**Q8SCN7 (PHIKZ275), Pseudomonas phage phiKZ**

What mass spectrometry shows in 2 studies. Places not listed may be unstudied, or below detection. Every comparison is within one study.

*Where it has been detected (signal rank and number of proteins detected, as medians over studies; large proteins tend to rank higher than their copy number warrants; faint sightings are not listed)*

* cultured cells (Pseudomonas aeruginosa with Pseudomonas phage phiKZ)  rank 1400 of 3000 (2 studies, 1100 to 1600)

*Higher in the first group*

* Pseudomonas aeruginosa cells grown in culture | phiKZ infection (5 min) vs uninfected, without Juk | 4.1× (n=3)

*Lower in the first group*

* Pseudomonas aeruginosa cells grown in culture | Juk-expressing vs Juk-lacking cells, both infected with phiKZ for 5 min | 2.8× (n=3)